== Staphylococcus aureus SAOUHSC_01285 HTH merR-type domain-containing protein ==

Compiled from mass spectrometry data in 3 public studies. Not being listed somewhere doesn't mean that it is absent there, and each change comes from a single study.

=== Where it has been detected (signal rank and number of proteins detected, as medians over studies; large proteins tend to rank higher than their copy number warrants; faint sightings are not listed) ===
cultured cells	#840 of 1500 (2 studies, 590 to 1100)

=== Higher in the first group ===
monensin-resistant mutant 2 vs susceptible parent strain, in Staphylococcus aureus USA300 JE2 strains grown in Mueller-Hinton broth: 1.5x (n=2)
monensin-resistant mutant 3 vs susceptible parent strain, in Staphylococcus aureus USA300 JE2 strains grown in Mueller-Hinton broth: 1.5x (n=2)
monensin-resistant mutant 4 vs susceptible parent strain, in Staphylococcus aureus USA300 JE2 strains grown in Mueller-Hinton broth: 1.5x (n=2)

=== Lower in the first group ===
3.13 µM I16 vs DMSO, exponential phase, in Staphylococcus aureus NCTC 8325 cultures in exponential growth phase: 1.9x (n=3)